**Zfp609, Zinc finger protein 609, Rattus norvegicus**

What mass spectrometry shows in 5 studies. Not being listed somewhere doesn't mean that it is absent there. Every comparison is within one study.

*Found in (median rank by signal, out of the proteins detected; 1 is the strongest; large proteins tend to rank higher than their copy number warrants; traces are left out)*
  spermatocytes | #1800 of 4300 (1 study)
  INS-1E cells | #3000 of 10000 (1 study)
  heart primordium | #2700 of 7200 (1 study)
  spermatids | #2500 of 4200 (1 study)
  primitive heart tube | #3400 of 7100 (1 study)
  Sertoli cells | #2900 of 4400 (1 study)

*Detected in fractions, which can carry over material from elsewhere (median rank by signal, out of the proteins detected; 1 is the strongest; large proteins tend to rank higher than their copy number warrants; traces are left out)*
  INS-1E cells, membranes | #1700 of 9300 (1 study)
  INS-1E cells, nucleus | #1800 of 9300 (1 study)

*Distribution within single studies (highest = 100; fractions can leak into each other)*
  fractions of INS-1E cells: nucleus 100, membranes 81, whole 39, cytoplasm 16

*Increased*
  colonic epithelial cells isolated from male Wistar Munich rats; bile acid diet (1% w/w, 10 days) vs control diet: 1.3-fold (n=5)

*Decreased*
  rat INS-1E insulinoma cells; thapsigargin 200 nM (16 h) vs untreated: 1.4-fold (n=2)
  rat INS-1E insulinoma cells; thapsigargin 200 nM (24 h) vs untreated: 1.4-fold (n=2)

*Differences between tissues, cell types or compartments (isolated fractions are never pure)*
  Rattus norvegicus INS-1E cells; cytoplasm vs total lysate: 3.2-fold lower (n=3)
  Rattus norvegicus INS-1E cells; membrane fraction vs total lysate: 1.7-fold higher (n=3)
  Rattus norvegicus INS-1E cells; nucleus vs total lysate: 2.3-fold higher (n=3)